== TG 14:0_34:1 ==

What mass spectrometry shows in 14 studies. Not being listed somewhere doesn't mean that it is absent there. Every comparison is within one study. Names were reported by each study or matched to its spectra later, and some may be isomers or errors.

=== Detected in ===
blood plasma (Homo sapiens); 4 studies
blood serum (Bos taurus); 1 study
melanoma xenograft tumor (Homo sapiens with Mus musculus); 1 study
blood serum (Homo sapiens); 1 study
umbilical cord blood plasma (Homo sapiens); 1 study
MCF-7 cells (Homo sapiens); 1 study
T-47D cells (Homo sapiens); 1 study
feces (Homo sapiens); 1 study
A549 cells (Homo sapiens); 1 study
bone marrow-derived macrophages (Mus musculus); 1 study
blood plasma (Mus musculus); 1 study
liver (Mus musculus); 1 study
white adipose tissue (Myotis lucifugus); 1 study

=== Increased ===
plasma of mice bearing A375 human melanoma xenografts; long-chain triglyceride ketogenic diet vs control diet: 3.7-fold (n=11)
plasma of mice bearing A375 human melanoma xenografts; LCT-MCT ketogenic diet vs control diet: 2.4-fold (n=10)
plasma of mice bearing WM3000 human melanoma xenografts; long-chain triglyceride ketogenic diet vs control diet: 6.3-fold (n=12)
plasma of mice bearing WM3000 human melanoma xenografts; LCT-MCT ketogenic diet vs control diet: 4.8-fold (n=12); this study has 2 more such comparisons
bone marrow-derived macrophages from male C57BL/6J mice; acetylated LDL preload vs untreated: 9.5-fold (n=4)
bone marrow-derived macrophages from male C57BL/6J mice; TLR2 ligand (48 h) vs untreated: 6.3-fold (n=4)
bone marrow-derived macrophages from male C57BL/6J mice; TLR3 ligand (48 h) vs untreated: 32-fold (n=4)
bone marrow-derived macrophages from male C57BL/6J mice; TLR4 ligand (48 h) vs untreated: 100-fold (n=4); this study has 7 more such comparisons
bone marrow-derived macrophages differentiated in culture from C57BL/6J mice; TLR2 ligand (24 h) vs untreated: 2-fold (n=4)
bone marrow-derived macrophages differentiated in culture from C57BL/6J mice; TLR3 ligand (24 h) vs untreated: 1.6-fold (n=4)
bone marrow-derived macrophages differentiated in culture from C57BL/6J mice; TLR4 ligand (24 h) vs untreated: 1.7-fold (n=4)
bone marrow-derived macrophages differentiated in culture from C57BL/6J mice; TLR7 ligand (24 h) vs untreated: 1.8-fold (n=4); this study has 6 more such comparisons
bone marrow-derived macrophages from C57BL/6J mice; TLR2 ligand (48 h) vs untreated, wild type: 8.9-fold (n=4)
bone marrow-derived macrophages from C57BL/6J mice; TLR3 ligand (48 h) vs untreated, wild type: 10-fold (n=3)
bone marrow-derived macrophages from C57BL/6J mice; TLR4 ligand (48 h) vs untreated, wild type: 28-fold (n=4)
bone marrow-derived macrophages from C57BL/6J mice; TLR2 ligand (48 h) vs untreated, TRIF knockout: 8.2-fold (n=4); this study has 2 more such comparisons
bone marrow-derived macrophages from C57BL/6J mice; TLR2 ligand (48 h) vs untreated: 8.2-fold (n=4)
bone marrow-derived macrophages from C57BL/6J mice; TLR3 ligand (48 h) vs untreated: 35-fold (n=4)
bone marrow-derived macrophages from C57BL/6J mice; TLR4 ligand (48 h) vs untreated: 45-fold (n=4)
bone marrow-derived macrophages from C57BL/6J mice; TLR7 ligand (48 h) vs untreated: 45-fold (n=4); this study has 2 more such comparisons
bone marrow-derived macrophages from C57BL/6J mice, wild-type; interferon-beta vs untreated: 2.3-fold (n=4)
bone marrow-derived macrophages from C57BL/6J mice, wild-type; interferon-gamma vs untreated: 2.5-fold (n=4)
bone marrow-derived macrophages from C57BL/6J mice, wild-type; TLR3 ligand vs untreated: 8.5-fold (n=4)
bone marrow-derived macrophages from C57BL/6J mice, wild-type; TLR4 ligand vs untreated: 14-fold (n=4); this study has 4 more such comparisons
liver of adult male mice; chronic 10% CCl4 vs olive oil control: 1.8-fold (n=6)
human MCF-7 breast cancer cells; giredestrant (2 days) vs DMSO: 1.5-fold (n=4)
human MCF-7 breast cancer cells; giredestrant plus palbociclib (7 days) vs DMSO: 2.3-fold (n=4)

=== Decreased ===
human T-47D breast cancer cells; giredestrant (1 nM, 7 days) vs DMSO: 1.7-fold (n=4)
human T-47D breast cancer cells; giredestrant plus palbociclib (7 days) vs DMSO: 2.3-fold (n=4)